**Lys-Leu**

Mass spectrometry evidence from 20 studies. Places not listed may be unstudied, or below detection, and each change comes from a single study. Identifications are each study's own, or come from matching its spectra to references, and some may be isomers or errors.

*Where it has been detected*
cecal contents (Mus musculus) — 4 studies
feces (Homo sapiens) — 3 studies
A549 cells (Homo sapiens) — 2 studies
colon contents (Mus musculus) — 2 studies
blood serum (Homo sapiens) — 1 study
liver (Homo sapiens) — 1 study
jejunum lumen (Homo sapiens) — 1 study
intestinal lumen (Homo sapiens) — 1 study
stool (Homo sapiens) — 1 study
ovarian cancer cells (Homo sapiens) — 1 study
A549 cells (Homo sapiens with Rickettsia parkeri) — 1 study
cecal contents (Mus musculus with Clostridioides difficile) — 1 study
feces (Mus musculus) — 1 study
cecum (Mus musculus with Escherichia coli) — 1 study
cecum (Mus musculus) — 1 study
intestinal epithelial cells (Mus musculus) — 1 study
cecal contents (Mus musculus with Eggerthella lenta) — 1 study
large intestine contents (Mus musculus) — 1 study
large intestine contents (Mus musculus with Eggerthella lenta) — 1 study
small intestine contents (Mus musculus) — 1 study
small intestine contents (Mus musculus with Eggerthella lenta) — 1 study
stomach contents (Mus musculus) — 1 study
proximal small intestine contents (Mus musculus) — 1 study
mid small intestine contents (Mus musculus) — 1 study
distal small intestine contents (Mus musculus) — 1 study
rumen fluid (Ovis aries) — 1 study

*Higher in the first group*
stool of people with primary Clostridioides difficile infection | week 4 vs week 1 after diagnosis | 5.2x (n=36)
feces of infants and young children | age 2 months vs birth | 4.2x (n=40)
feces of infants and young children | age 6 months vs birth | 4.1x (n=40)
feces of infants and young children | age 24 months vs birth | 2.8x (n=40)
intestinal epithelial cells from the proximal small intestine of adult Dars2 fl/fl mice | Dars2 knockout vs control, both Dars2 fl/fl mice given tamoxifen | 2.1x (n=8)

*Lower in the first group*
luminal contents of the cecum of C57BL/6 mice | amoxicillin vs vehicle | 9x (n=6)
luminal contents of the colon of C57BL/6 mice | amoxicillin vs vehicle | 3.1x (n=5)
luminal contents of the distal small intestine of C57BL/6 mice | amoxicillin vs vehicle | 2.2x (n=6)